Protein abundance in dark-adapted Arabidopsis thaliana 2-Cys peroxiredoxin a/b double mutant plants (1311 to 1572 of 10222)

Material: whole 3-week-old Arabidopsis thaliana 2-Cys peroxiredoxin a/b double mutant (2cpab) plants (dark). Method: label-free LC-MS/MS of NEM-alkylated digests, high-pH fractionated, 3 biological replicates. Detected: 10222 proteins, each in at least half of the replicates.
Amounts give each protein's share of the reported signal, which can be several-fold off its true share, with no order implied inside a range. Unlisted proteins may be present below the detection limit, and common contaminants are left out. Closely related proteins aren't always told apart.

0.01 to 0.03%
ABCF1 (ABC transporter F family member 1); accD (Acetyl-coenzyme A carboxylase carboxyl transferase subunit beta, chloroplastic); ACIP1 (RAB6-interacting golgin); ACS (Acetyl-coenzyme A synthetase, chloroplastic/glyoxysomal); ACT1 (Actin-1); ALAAT2 (Alanine aminotransferase 2, mitochondrial); APE1 (Acclimation of photosynthesis to environment); ARPC4 (Actin-related protein 2/3 complex subunit 4); At1g01080 (RNA-binding (RRM/RBD/RNP motifs) family protein); At1g03440 (Leucine-rich repeat (LRR) family protein); At1g04040 (At1g04040/F21M11_2); At1g05910 (ATPase family AAA domain-containing protein At1g05910); At1g06550 (3-hydroxyisobutyryl-CoA hydrolase-like protein 5); At1g09170 (Kinesin-like protein); At1g09640 (Probable elongation factor 1-gamma 1); At1g16800 (P-loop containing nucleoside triphosphate hydrolases superfamily protein); AT1G22410 (Phospho-2-dehydro-3-deoxyheptonate aldolase); At1g27530 (Ubiquitin-fold modifier-conjugating enzyme 1).
At1g56050 (Obg-like ATPase 1); At1g61730 (Probable transcription factor At1g61730); At1g65030 (At1g65030); AT1G65220 (ARM repeat superfamily protein); At1g65270 (AT1G65270 protein); At1g75680 (Endoglucanase 10); At2g03510 (Expressed protein); At2g25800 (Elongation factor Ts (DUF810)); At2g26920 (At2g26920); At2g27680 (At2g27680/F15K20.22); At2g36835/T1J8.24 (Expressed protein); At2g39960 (Signal peptidase complex subunit 2); At2g40290 (Eukaryotic translation initiation factor 2 subunit alpha homolog); At3g11710 (Lysine--tRNA ligase, cytoplasmic); At3g23300 (Probable methyltransferase PMT1); At3g23480 (Cyclopropane-fatty-acyl-phospholipid synthase); At4g17560 (Large ribosomal subunit protein bL19cz); AT4G18440 (Adenylosuccinate lyase).
At4g31340 (AT4G31340 protein); At4g32760 (ENTH/VHS/GAT family protein); At4g38810 (Calcium-binding EF-hand family protein); At4g39680 (SAP domain-containing protein); At5g11770 (NADH dehydrogenase [ubiquinone] iron-sulfur protein 7, mitochondrial); At5g12950 (Proline-tRNA ligase (DUF1680)); AT5G13040 (Selenoprotein O); At5g14540 (AT5G14540 protein); At5g14790 (ARM repeat superfamily protein); At5g25754 (Eukaryotic translation initiation factor 3 subunit L); At5g27560 (DUF1995 domain protein, putative (DUF1995)); At5g36230 (ARM repeat superfamily protein); At5g42765 (Plasma membrane fusion protein); At5g48480 (Uncharacterized protein At5g48480); AT5G66090 (Cell wall integrity/stress response component); ATGLYI2 (Lactoylglutathione lyase); BIB (Zinc finger protein BALDIBIS); CCT3 (T-complex protein 1 subunit gamma).
CDC5 (Cell division cycle 5-like protein); CDKA-1 (Cyclin-dependent kinase A-1); CHLG (Chlorophyll synthase, chloroplastic); CHLH (Magnesium-chelatase subunit ChlH, chloroplastic); CID7 (Polyadenylate-binding protein-interacting protein 7); CLD1 (Alpha/beta-Hydrolases superfamily protein); CPK3 (Calcium-dependent protein kinase 3); CPN10-1 (10 kDa chaperonin 1, chloroplastic); CRR6 (Protein CHLORORESPIRATORY REDUCTION 6, chloroplastic); CRRSP38 (Cysteine-rich repeat secretory protein 38); CSP1 (Cold shock protein 1); CYC1-2 (Cytochrome c1 2, heme protein, mitochondrial); CYP18-2 (Peptidyl-prolyl cis-trans isomerase CYP18-2); CYP26-2 (Peptidyl-prolyl cis-trans isomerase CYP26-2, chloroplastic); CYP706A1 (Cytochrome P450, family 706, subfamily A, polypeptide 1); DPE2 (4-alpha-glucanotransferase DPE2); EIF(ISO)4E (Eukaryotic translation initiation factor isoform 4E); EIF4A1 (Eukaryotic initiation factor 4A-1).
EIF4E1 (Eukaryotic translation initiation factor 4E-1); EMB2107 (26S proteasome regulatory subunit, putative (RPN5)); EMB2799 (NAD(P)-binding Rossmann-fold superfamily protein); ERD15 (Protein EARLY RESPONSIVE TO DEHYDRATION 15); ESD4 (Ubiquitin-like-specific protease ESD4); EXL3 (Protein EXORDIUM-like 3); F13I12.300 (Transmembrane protein, putative (DUF247)); F18E5.200 (AT4g21580/F18E5_200); F21O3.3 (glucan endo-1,3-beta-D-glucosidase); F24G16.250 (Nucleic acid-binding, OB-fold-like protein); F26G5_50 (At3g44100); FER1 (Ferritin-1, chloroplastic); FH2 (Formin-like protein 2); FLA1 (Fasciclin-like arabinogalactan protein 1); FLR1 (Leucine-rich repeat protein FLOR 1); FUC1 (Alpha-L-fucosidase 1); GGP1 (Gamma-glutamyl peptidase 1); GGT1 (Glutathione hydrolase 1).
GHS1 (Ribosomal protein S21 family protein); GLN1-1 (Glutamine synthetase cytosolic isozyme 1-1); GSTT1 (Glutathione S-transferase T1); GSTU13 (Glutathione S-transferase U13); HLB1 (Protein HLB1); HOP2 (Hsp70-Hsp90 organizing protein 2); HOZ (Non-canonical heme oxygenase HOZ, chloroplastic); HPAT1 (Hydroxyproline O-arabinosyltransferase 1); IMPA4 (Importin subunit alpha-4); ISPG (4-hydroxy-3-methylbut-2-en-1-yl diphosphate synthase (ferredoxin), chloroplastic); JAC1 (J domain-containing protein required for chloroplast accumulation response 1); JAL22 (Jacalin-related lectin 22); KOR (Endoglucanase 25); LACS1 (Long chain acyl-CoA synthetase 1); LEA14 (Probable desiccation-related protein LEA14); LPA1 (Protein LOW PSII ACCUMULATION 1, chloroplastic); MAP1B (Methionine aminopeptidase 1B, chloroplastic); MJC20.18 (Uncharacterized protein At5g42070).
MNJ8.18 (AT5g37360/MNJ8_150); MRO11.4 (At5g23920); MSBP1 (Membrane steroid-binding protein 1); MUL3.12 (L-dopachrome isomerase); MUR1 (GDP-mannose 4,6 dehydratase 2); ndhM (NAD(P)H-quinone oxidoreductase subunit M, chloroplastic); NFS2 (Cysteine desulfurase 1, chloroplastic); NRP1 (NAP1-related protein 1); OASC (Cysteine synthase, mitochondrial); OOP (Organellar oligopeptidase A, chloroplastic/mitochondrial); OVA4 (Tryptophan--tRNA ligase, chloroplastic/mitochondrial); PAB (Cyclin delta-3); PAE2 (Proteasome subunit alpha type-5-B); PAF1 (Proteasome subunit alpha type-1-A); PAT (Bifunctional aspartate aminotransferase and glutamate/aspartate-prephenate aminotransferase); PATL2 (Patellin-2); PER31 (Peroxidase 31); PEX22 (Peroxisome biogenesis protein 22).
PGM1 (2,3-bisphosphoglycerate-independent phosphoglycerate mutase 1); PK (Pyridoxal kinase); PLAT2 (PLAT domain-containing protein 2); PLP2 (Patatin-like protein 2); PNM1 (Small ribosomal subunit protein mL104 (rPPR9)); PPD1 (PsbP domain-containing protein 1, chloroplastic); PPOX1 (Protoporphyrinogen oxidase 1, chloroplastic); PROT2 (Proline transporter 2); RAF1.1 (Rubisco accumulation factor 1.1, chloroplastic); RBG3 (Glycine-rich RNA-binding protein 3, mitochondrial); RBG4 (Glycine-rich RNA-binding protein 4, mitochondrial); RBP45A (Polyadenylate-binding protein RBP45A); RBP45B (Polyadenylate-binding protein RBP45B); RH8 (DEAD-box ATP-dependent RNA helicase 8); RPN1A (26S proteasome non-ATPase regulatory subunit 2 homolog A); RPN3A (26S proteasome non-ATPase regulatory subunit 3 homolog A); rpoB (DNA-directed RNA polymerase subunit beta); SAM2 (S-adenosylmethionine synthase 2).
SAR1A (Small COPII coat GTPase SAR1A); SAR1B (Small COPII coat GTPase SAR1B); SBP2 (Selenium-binding protein 2); SBT1.7 (Subtilisin-like protease SBT1.7); SCPL11 (Serine carboxypeptidase-like 11); SCPL35 (Serine carboxypeptidase-like 35); SCR (Protein SCARECROW); SLY1 (SEC1 family transport protein SLY1); SR34A (Serine/arginine-rich splicing factor SR34A); SRRP1 (AT3g23700/MYM9_3); T6H20.20 (Mitochondrial transcription termination factor family protein); THIC (Phosphomethylpyrimidine synthase, chloroplastic); THRRS (Threonine--tRNA ligase, mitochondrial 1); TIM50 (Haloacid dehalogenase-like hydrolase (HAD) superfamily protein); TOC34 (Translocase of chloroplast 34, chloroplastic); TRM112A (Multifunctional methyltransferase subunit TRM112 homolog A); TUBB7 (Tubulin beta-7 chain); UCH3 (Ubiquitin carboxyl-terminal hydrolase 3).
UEV1D (Ubiquitin-conjugating enzyme E2 variant 1D); UGT74C1 (UDP-glycosyltransferase 74C1); UGT87A2 (UDP-glycosyltransferase 87A2); VDE1 (Violaxanthin de-epoxidase, chloroplastic); VHA-H (V-type proton ATPase subunit H); WBC30 (Putative white-brown complex homolog protein 30); WCRKC1 (Thioredoxin-like 3-1, chloroplastic); XTH24 (Xyloglucan endotransglucosylase/hydrolase protein 24); XYLA (Xylose isomerase); Y3IP1 (Ycf3-interacting protein 1, chloroplastic); YCF37 (At2g23670/F26B6.32); YKT61 (SNARE-like superfamily protein).

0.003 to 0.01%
ACCT2 (Acetyl-CoA acetyltransferase 2); ACO2 (Aconitate hydratase 2, mitochondrial); ALDH10A8 (Aminoaldehyde dehydrogenase ALDH10A8, chloroplastic); ALDH2B7 (Aldehyde dehydrogenase family 2 member B7, mitochondrial); ALDH2C4 (Aldehyde dehydrogenase family 2 member C4); ANN2 (Annexin D2); ANNAT4 (Annexin 4); At1g11930 (Pyridoxal phosphate homeostasis protein); At1g16210 (Coiled-coil protein); At1g52740 (Probable histone H2A variant 3); At1g76780 (HSP20-like chaperones superfamily protein); At1g78150 (N-lysine methyltransferase); At2g21860 (At2g21860/F7D8.18); At2g47710 (Adenine nucleotide alpha hydrolases-like superfamily protein); At3g02880 (Probable inactive receptor kinase At3g02880); At3g18240 (AT3G18240 protein); At3g19850 (BTB/POZ domain-containing protein At3g19850); At3g21360 (Clavaminate synthase-like protein At3g21360).
At3g45050 (AT3G45050 protein); AT4G08540 (DNA-directed RNA polymerase II protein); At4g29120 (Probable 3-hydroxyisobutyrate dehydrogenase-like 1, mitochondrial); At4g34150 (At4g34150); At4g36140 (Disease resistance protein (TIR-NBS-LRR class)); At5g08300 (Succinate--CoA ligase [ADP-forming] subunit alpha-1, mitochondrial); At5g08530 (NADH dehydrogenase [ubiquinone] flavoprotein 1, mitochondrial); At5g19440 (At5g19440); At5g26710 (Glutamate--tRNA ligase, cytoplasmic); At5g45170 (At5g45170); AT5G51010 (Rubredoxin-like superfamily protein); AtSLP1 (SPFH/Band 7/PHB domain-containing membrane-associated protein family); ATSTE24 (CAAX prenyl protease); BTZ2 (CASC3/Barentsz eIF4AIII binding protein); CAT1 (Catalase-1); CBSX1 (CBS domain-containing protein CBSX1, chloroplastic); CYCLASE1 (Cyclase-like protein 1); DEK2 (DEK domain-containing chromatin-associated protein 2).
DHS1 (Phospho-2-dehydro-3-deoxyheptonate aldolase 1, chloroplastic); DL4170C (glucan endo-1,3-beta-D-glucosidase); DSK2B (Ubiquitin domain-containing protein DSK2b); DVR (Divinyl chlorophyllide a 8-vinyl-reductase, chloroplastic); EBM (Mannosylglycoprotein endo-beta-mannosidase); EPSIN2 (Clathrin interactor EPSIN 2); F24G16.140 (Uncharacterized protein F24G16.140); FAX3 (Protein FATTY ACID EXPORT 3, chloroplastic); FIM5 (Fimbrin-5); FTSZ1 (Cell division protein FtsZ homolog 1, chloroplastic); GGR (Heterodimeric geranylgeranyl pyrophosphate synthase small subunit, chloroplastic); HIRD11 (Dehydrin HIRD11); IQD2 (Protein IQ-DOMAIN 2); JAL34 (Jacalin-related lectin 34); MJC20.7 (Metal-dependent protein hydrolase); MNB8.2 (At5g52960); MRF3 (MA3 DOMAIN-CONTAINING TRANSLATION REGULATORY FACTOR 3); MRO11.7 (GPI-anchored adhesin-like protein).
MTERF12 (Mitochondrial transcription termination factor family protein); NOP5-1 (Probable nucleolar protein 5-1); NUP50A (Nuclear pore complex protein NUP50A); OVA6 (Proline--tRNA ligase, chloroplastic/mitochondrial); PAE1 (Proteasome subunit alpha type-5-A); PDS5C (Sister chromatid cohesion protein PDS5 homolog C); PER42 (Peroxidase 42); PHOS32 (Universal stress protein PHOS32); PIP1-2 (Aquaporin PIP1-2); PMDH1 (Malate dehydrogenase 1, peroxisomal); PNSB4 (NDH dependent flow 6); PSAT1 (Phosphoserine aminotransferase 1, chloroplastic); PUR5 (Phosphoribosylformylglycinamidine cyclo-ligase, chloroplastic); RFC3 (Protein REGULATOR OF FATTY ACID COMPOSITION 3, chloroplastic); RHM1 (Trifunctional UDP-glucose 4,6-dehydratase/UDP-4-keto-6-deoxy-D-glucose 3,5-epimerase/UDP-4-keto-L-rhamnose-reductase RHM1); RPH1 (Resistance to phytophthora 1); RPL21E (Large ribosomal subunit protein eL21x/eL21w); RPL35AB (Large ribosomal subunit protein eL33z).
RPL35AD (Large ribosomal subunit protein eL33x); RPN13 (26S proteasome regulatory subunit RPN13); RPN2 (Dolichyl-diphosphooligosaccharide--protein glycosyltransferase subunit 2); RPT5A (26S proteasome regulatory subunit 6A homolog A); S-ACP-DES5 (Stearoyl-[acyl-carrier-protein] 9-desaturase 5, chloroplastic); SAMC1 (S-adenosylmethionine carrier 1, chloroplastic/mitochondrial); SDH (Sorbitol dehydrogenase); SHM2 (Serine hydroxymethyltransferase 2, mitochondrial); SRC2 (Protein SRC2 homolog); SVR3 (Putative elongation factor TypA-like SVR3, chloroplastic); SYP22 (Syntaxin-22); T18D12_110 (Initiation factor 4F subunit (DUF1350)); TIC20-II (Protein TIC 20-II, chloroplastic); TOL1 (TOM1-like protein 1); TRX2 (Thioredoxin H2); UGP1 (UTP--glucose-1-phosphate uridylyltransferase 1).